== Ubash3b (Ubiquitin-associated and SH3 domain-containing protein B) in Mus musculus ==

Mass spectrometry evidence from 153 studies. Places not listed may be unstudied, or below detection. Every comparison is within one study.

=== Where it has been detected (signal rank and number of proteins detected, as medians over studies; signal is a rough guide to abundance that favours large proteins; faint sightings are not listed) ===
• mast cells: #1300 of 6600 (1 study)
• spinal cord macrophages: #1600 of 8400 (1 study)
• induced regulatory T cells: #1200 of 3800 (1 study)
• B16-F10 cells: #2100 of 7400 (1 study)
• lymph node T cells: #2200 of 7000 (1 study)
• activated CD4+ T cells: #1800 of 4600 (2 studies, 1600 to 2100)
• thalamus: #2500 of 8800 (1 study)
• small cell lung cancer cells: #2100 of 5700 (1 study)
• peritoneal mast cells: #1900 of 4700 (1 study)
• dentate gyrus: #1900 of 4700 (1 study)
• ML-1 cells: #2500 of 7100 (1 study)
• alveolar macrophages: #1900 of 4000 (1 study)
• dorsal root ganglion: #2800 of 7900 (3 studies, 2400 to 2900)
• striatum: #2900 of 7800 (3 studies, 2900 to 3600)
• MII oocytes: #2400 of 5200 (2 studies, 2100 to 2600)
• late 1-cell embryo: #2400 of 5200 (2 studies, 2200 to 2600)
• immortalized bone marrow-derived macrophages: #2200 of 4400 (3 studies, 2200 to 2600)
• bone marrow-derived macrophages: #2700 of 6300 (5 studies, 1300 to 3800)
• hippocampus: #2500 of 5100 (14 studies, middle half 2300 to 3600)
• late 2-cell embryo: #2600 of 5200 (2 studies, 2400 to 2800)
• brain: #3000 of 6700 (19 studies, middle half 2400 to 3900)
• cerebellum: #3000 of 6600 (5 studies, 1700 to 3300)
• MutuDC cells: #2900 of 6400 (1 study)
• CD4+ T cells: #3200 of 7100 (5 studies, 1800 to 5100)
• spinal cord: #2900 of 5400 (2 studies, 2400 to 3400)
• natural killer cells: #2600 of 4600 (2 studies, 2500 to 2800)
• cortical neurons: #3300 of 6900 (3 studies, 3100 to 4200)
• bone marrow: #3500 of 7600 (2 studies, 2700 to 4200)
• Ba/F3 cells: #2900 of 5300 (2 studies, 2600 to 3200)
• sciatic nerve: #3200 of 6400 (5 studies, 2100 to 3400)
• immortalized macrophages: #2800 of 4900 (1 study)
• liver sinusoidal endothelial cells: #3300 of 6500 (1 study)
• microglia: #3200 of 6300 (7 studies, 1200 to 6000)
• cultured microglia: #3400 of 7000 (1 study)
• liver: #3800 of 8600 (3 studies, 350 to 6000)
• RAW264.7 cells: #2900 of 5100 (2 studies, 2800 to 3000)
• spleen: #3700 of 8100 (7 studies, 2100 to 5400)
• retina: #3600 of 7300 (1 study)
• ovary: #3800 of 7900 (1 study)
• BV-2 cells: #3900 of 8100 (1 study)
• liver endothelial cells: #2800 of 4100 (1 study)
• full-grown oocytes: #2800 of 4200 (1 study)
• cerebral cortex: #3600 of 6900 (6 studies, 1900 to 4500)
• hypothalamus: #3500 of 6300 (3 studies, 3200 to 3800)
• naive CD4+ T cells: #2900 of 4500 (1 study)
• cancer-associated fibroblasts: #3300 of 5500 (1 study)
• primary neurons: #4300 of 9200 (1 study)
• midbrain: #3200 of 5100 (1 study)
• bone marrow neutrophils: #3000 of 4200 (1 study)
• nucleus accumbens: #3400 of 5400 (1 study)
• B cells: #4000 of 7500 (1 study)
• prefrontal cortex: #3600 of 5700 (2 studies, 2900 to 4200)
• hippocampal neurons: #4000 of 7300 (2 studies, 3700 to 4400)
• gonadal white adipocytes: #4200 of 7600 (1 study)
• CD8+ T cells: #4100 of 6900 (7 studies, 2400 to 4700)
• T cells: #4300 of 7400 (1 study)
• blood myeloid cells: #3900 of 6000 (1 study)
• γδT17 cells: #3900 of 6100 (1 study)
• Th17 cells: #4000 of 6000 (1 study)
• IMG microglial cells: #4600 of 7700 (2 studies)
• kidney: #4800 of 8200 (2 studies, 3700 to 5800)
• forebrain: #4800 of 7600 (1 study)
• peritoneal macrophages: #4500 of 6800 (1 study)
• bone marrow inflammatory monocytes: #4700 of 6700 (1 study)
• lung: #5100 of 8000 (4 studies, 1600 to 6000)
• blood progenitor cells: #5700 of 8300 (1 study)

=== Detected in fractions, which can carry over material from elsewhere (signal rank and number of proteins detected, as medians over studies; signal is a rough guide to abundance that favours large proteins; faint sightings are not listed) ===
• B16-F10 cells, protein aggregates: #220 of 1400 (1 study)
• bone marrow, cytoplasm: #2100 of 7300 (1 study)

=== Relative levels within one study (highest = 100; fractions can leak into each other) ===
• brain 100, kidney 24, liver 23
• late 1-cell embryo 100, MII oocytes 97, late 2-cell embryo 85, 4-cell embryo 79, down to blastocyst 27
• brain 100, kidney 34, liver 31
• spleen 100, bone marrow 89, brain 87, lung 48
• dorsal root ganglion 100, sciatic nerve 63, dorsal spinal cord 52, paw skin 24
• cerebellum 100, tectum 41, olfactory bulb 41, striatum 38, down to septum 27

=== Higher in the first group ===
• TLR9 ligand added vs none, in wild-type B cells stimulated with anti-IgM and anti-CD40, in splenic CD23+ B cells from mice, purified and stimulated in vitro: 1.3x (n=4)
• TLR9 ligand added vs none, in Rock1 knockout B cells stimulated with anti-IgM and anti-CD40, in splenic CD23+ B cells from mice, purified and stimulated in vitro: 1.4x (n=4)
• LPS (24 h) vs untreated, wild type, in bone marrow-derived macrophages from mice: 5.1x (n=3)
• LPS (48 h) vs untreated, wild type, in bone marrow-derived macrophages from mice: 4.2x (n=3)
• medium from Atg7 knockout adipocytes vs medium from wild type adipocytes, both on high-fat diet, in medium conditioned for 24 h by gonadal white adipose tissue adipocytes from high-fat-diet-fed mice: 1.9x (n=4)
• CDAHFD vs regular chow, in liver of mice: 1.7x (n=6)
• Neisseria OMVs (50 µg/mL, 24 h) vs PBS, in mouse macrophages in culture: 2x (n=3)
• E15.5 vs E14, in neocortex lysate of CD-1 mice: quantified only in E15.5 (n=3)
• Pkp2 conditional knockout vs control, in right ventricle of mice: 1.4x (n=5)
• 4 weeks vs 1 week of age, in spleen of C57BL/6J mice: 1.6x (n=10)

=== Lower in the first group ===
• LPS and IL-4 (24 h) vs naive, in CD19+ B cells sorted from lymph nodes of adult C57BL/6 mice: 6.5x (n=3)
• anti-IgM (40 h) vs naive, in B cells purified from lymph nodes of adult C57BL/6 mice: quantified only in naive (n=3)
• anti-IgM + anti-CD40 (40 h) vs naive, in B cells purified from lymph nodes of adult C57BL/6 mice: quantified only in naive (n=3)
• GATA-2 -77 enhancer mutant vs wild type, in FACS-sorted blood progenitor cells from mice: 1.5x (n=3)
• 6-AN/Cys@ZIF-8 (24 h) vs untreated, in mouse Hepa1-6 hepatoma cells: 2x (n=4)
• 4F mini-oocytes (day 21) vs in vivo fully grown oocytes, in oocyte-like cells (mini-oocytes) induced in culture from mouse embryonic stem cells vs fully grown oocytes collected from ovaries of mice: 3.7x (n=3)
• 8F mini-oocytes (day 21) vs in vivo fully grown oocytes, in oocyte-like cells (mini-oocytes) induced in culture from mouse embryonic stem cells vs fully grown oocytes collected from ovaries of mice: 3x (n=3)
• CpG vs mock, in MutuDC dendritic cell line from mouse: 1.6x (n=3)
• spared nerve injury vs sham surgery, 14 days after, in sciatic nerve of 4-week-old male mice: 1.5x (n=6)

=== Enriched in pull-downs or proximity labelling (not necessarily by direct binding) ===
• Cblb-OST pull-down vs wild-type untagged control, 300 s stimulation, in Strep-Tactin pull-downs from short-term expanded primary mouse CD4+ T cells: 500x (n=4)
• C15-TurboID proximity labeling vs 802-TurboID control, in streptavidin pull-downs from mouse cells expressing ectromelia virus C15 protein constructs: 2.6x (n=5)
• PSD95 intrabody-TurboID vs control TurboID, AppNL-G-F mice, 1 month, in biotinylated proteins captured from hippocampal CA1 pyramidal neurons of mice: 2.6x (n=4)
• PSD95-TurboID in stratum oriens vs control TurboID, in biotinylated proteins captured from hippocampal CA1 of mice: 2.4x (n=4)
• Anxa1-Cre APEX2 pull-down vs Cre-negative control, Lrrk2 G2019S vehicle, in streptavidin pull-downs of APEX2-biotinylated proteins from the striatum of adult mice with Anxa1-Cre-targeted dopamine axons: quantified only in G2019S vehicle (n=3)

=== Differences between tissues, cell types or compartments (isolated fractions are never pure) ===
• cerebellum vs frontal cortex, in Mus musculus: 3.5x higher (n=8)
• dorsal spinal cord vs dorsal root ganglia, in Mus musculus: 1.9x lower (n=6)
• kidney vs brain, in Mus musculus: 4.2x lower (n=2)
• kidney vs brain, in Mus musculus: 3x lower (n=2)
• liver vs brain, in Mus musculus: 4.4x lower (n=2)
• liver vs brain, in Mus musculus: 3.3x lower (n=2)
• lung vs kidney, in Mus musculus: quantified only in lung (n=3)
• lung vs liver, ZT10, in Mus musculus nuclear extract: 6.9x higher (n=3)
• sorted mast cells vs total peritoneal exudate cells, in Mus musculus: 5.1x higher (n=6)

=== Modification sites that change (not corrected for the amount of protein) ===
• S366 phosphorylation (Q8BGG7): ruxolitinib and EPO vs EPO alone, wild-type JAK2, in mouse Ba/F3 pro-B cells expressing JAK2: 3.6x lower (n=4)
• S366 phosphorylation (Q8BGG7): MEK inhibitor vs DMSO, in mouse Ba/F3 pro-B cells expressing JAK2 V617F: 2.6x lower (n=4)
• S366 phosphorylation (Q8BGG7): quizartinib (1.5 h) vs untreated, in mouse Ba/F3 cells expressing FLT3-ITD with the insertion in the juxtamembrane domain: 2.5x lower (n=4)
• Y8 phosphorylation (Q8BGG7): N4 peptide-MHC-I tetramer (30 s) vs unstimulated, in short-term expanded OT-I CD8+ T cells from mouse lymph nodes and spleens, cultured with anti-CD3/anti-CD28 and IL-2: 5.8x higher (n=3)